Title: Lipids of the aged wild-type mouse heart (negative-ion reversed-phase LC-MS)

Lipids were extracted from snap-frozen heart apices of aged (21 to 23-month-old) male wild-type mice and analysed by reversed-phase liquid chromatography–mass spectrometry in negative-ion mode. The mice serve as controls for knockouts of mitoregulin, a mitochondrial microprotein that binds cardiolipin. Negative-ion mode captures acidic and amine-containing phospholipids such as phosphatidylethanolamines, phosphatidylglycerols, phosphatidylinositols and phosphatidylserines, as well as ceramides and free fatty acids.

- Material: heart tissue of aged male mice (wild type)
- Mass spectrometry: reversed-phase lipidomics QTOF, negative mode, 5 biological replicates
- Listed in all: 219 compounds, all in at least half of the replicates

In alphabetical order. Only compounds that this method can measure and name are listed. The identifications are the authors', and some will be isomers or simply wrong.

Cer 18:0;O3/20:0; Cer 18:0;O3/22:0; Cer 18:0;O3/24:0; Cer 18:0;O3/24:1; Cer 18:1;O2/22:0; Cer 18:1;O2/23:0; Cer 18:1;O2/24:0; Cer 18:1;O2/24:1; Cer 18:2;O2/18:0; Cer 18:2;O2/22:0; Cer 18:2;O2/23:0; Cer 18:2;O2/24:0; Cer 18:2;O2/24:1; CL 72:8; FA 18:0.
FA 18:1; HexCer 18:1;O2/20:0; HexCer 18:1;O2/22:0; HexCer 18:1;O2/23:0; HexCer 42:1;O2; HexCer 42:2;O2; LPC 16:0; LPC 18:0; LPC 18:1; LPC 18:2; LPC 20:4; LPC 22:6; LPE 16:0; LPE 18:0; PC 14:0_18:2.
PC 14:0_22:6; PC 15:0_22:6; PC 16:0_16:0; PC 16:0_16:1; PC 16:0_18:0; PC 16:0_18:1; PC 16:0_18:2; PC 16:0_20:3; PC 16:0_20:4; PC 16:0_22:4; PC 16:0_22:5; PC 16:0_22:6; PC 16:1_20:4; PC 16:1_22:6; PC 16:2_22:6.
PC 17:0_18:1; PC 17:0_18:2; PC 17:0_22:6; PC 17:1_22:6; PC 18:0_18:1; PC 18:0_18:2; PC 18:0_20:1; PC 18:0_20:2; PC 18:0_20:3; PC 18:0_20:4; PC 18:0_22:4; PC 18:0_22:5; PC 18:0_22:6; PC 18:1_18:1; PC 18:1_18:2.
PC 18:1_22:5; PC 18:1_22:6; PC 18:2_18:2; PC 18:2_18:3; PC 18:2_20:4; PC 18:2_22:5; PC 18:2_22:6; PC 18:3_20:4; PC 18:3_22:6; PC 19:0_18:1; PC 19:0_18:2; PC 19:0_20:4; PC 19:0_22:5; PC 19:0_22:6; PC 20:0_20:4.
PC 20:0_22:6; PC 20:1_22:6; PC 20:2_22:6; PC 20:3_22:6; PC 20:4_22:6; PC 20:5_22:6; PC 22:5_22:6; PC 22:6_22:6; PC 24:0_18:2; PC 34:3; PC 38:5; PC O-16:0/16:0; PC O-16:0/20:4; PC O-16:0_22:5; PC O-16:0_22:6.
PC O-16:1/18:1; PC O-16:1_18:2; PC O-16:1_20:4; PC O-16:1_22:5; PC O-16:1_22:6; PC O-16:2/22:6; PC O-18:0/22:6; PC O-18:0_18:2; PC O-18:1/16:0; PC O-18:1/20:4; PC O-18:1_22:6; PC O-18:2/22:6; PC O-18:3/22:6; PC O-40:7; PE 15:0_22:6.
PE 16:0_18:0; PE 16:0_18:1; PE 16:0_18:2; PE 16:0_20:4; PE 16:0_20:5; PE 16:0_22:6; PE 16:1_20:4; PE 16:1_22:6; PE 17:0_20:4; PE 17:0_22:6; PE 17:1_22:6; PE 18:0_18:1; PE 18:0_18:2; PE 18:0_20:1; PE 18:0_20:2.
PE 18:0_20:3; PE 18:0_20:4; PE 18:0_20:5; PE 18:0_22:4; PE 18:0_22:5; PE 18:0_22:6; PE 18:1_18:2; PE 18:1_20:3; PE 18:1_20:4; PE 18:1_22:5; PE 18:1_22:6; PE 18:2_18:2; PE 18:2_20:4; PE 18:2_22:5; PE 18:2_22:6.
PE 18:3_22:6; PE 19:0_18:2; PE 19:0_20:4; PE 19:0_22:6; PE 20:0_20:4; PE 20:0_22:6; PE 20:1_22:6; PE 20:2_22:6; PE 20:3_20:4; PE 20:3_22:5; PE 20:3_22:6; PE 20:4_22:6; PE 22:4_22:6; PE 39:4; PE O-14:1_20:4.
PE O-16:1/18:1; PE O-16:1_18:2; PE O-16:1_20:4; PE O-16:1_22:4; PE O-18:0/18:2; PE O-18:0/20:4; PE O-18:1/16:0; PE O-18:1/18:1; PE O-18:1/22:4; PE O-18:1_18:2; PE O-18:1_20:4; PE O-18:1_22:6; PE O-18:2/18:2; PE O-18:2/22:5; PE O-18:2_22:6.
PE O-18:3/18:2; PE O-18:3_22:6; PE O-38:6; PE O-38:7; PE O-40:6; PG 16:0_16:0; PG 16:0_18:1; PG 16:0_18:2; PG 16:0_20:4; PG 16:0_22:6; PG 18:0_18:1; PG 18:0_20:3; PG 18:0_20:4; PG 18:0_22:6; PG 18:1_18:1.
PG 18:1_18:2; PG 18:1_20:4; PG 18:1_22:6; PG 18:2_20:3; PG 18:2_20:4; PG 18:2_22:6; PG 20:3_22:6; PG 20:4_22:6; PG 20:5_22:6; PG 22:4_22:6; PG 22:5_22:6; PG 22:6_22:6; PG 35:1; PG 36:2; PI 18:0_20:4.
PI 18:0_22:3; PI 18:0_22:6; PS 18:0_22:6; PS 18:1_20:2; PS 20:2_20:4; SM 32:1;O2; SM 33:1;O2; SM 34:1;O2; SM 34:2;O2; SM 36:1;O2; SM 37:1;O2; SM 38:0;O2; SM 38:1;O2; SM 39:1;O2; SM 39:2;O2.
SM 40:0;O2; SM 40:1;O2; SM 40:2;O2; SM 41:1;O2; SM 41:2;O2; SM 42:1;O2; SM 42:2;O2; SM 42:3;O2; SM 43:1;O2.

Phosphatidylethanolamines, including many ether-linked (O-) forms, and phosphatidylglycerols, the precursors of cardiolipin, are well represented, and a large share carry docosahexaenoic acid (22:6). The cardiolipin CL 72:8 is detected. Heart tissue contains blood, so some lipids may partly reflect plasma and blood cells.